Yersinia pestis hisG, ATP phosphoribosyltransferase

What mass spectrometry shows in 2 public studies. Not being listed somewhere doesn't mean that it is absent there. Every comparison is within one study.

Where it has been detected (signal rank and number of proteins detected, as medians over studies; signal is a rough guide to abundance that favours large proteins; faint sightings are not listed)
• cultured cells | #820 of 1600 (1 study)

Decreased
• Yersinia pestis KIM10+ grown in LB broth at 21 °C to mid-exponential phase; hdfR deletion vs wild type, grown at 21 °C: 1.6x (n=5)
• Yersinia pestis KIM10+ grown in LB broth at 37 °C to mid-exponential phase; hdfR deletion vs wild type, grown at 37 °C: 1.7x (n=5)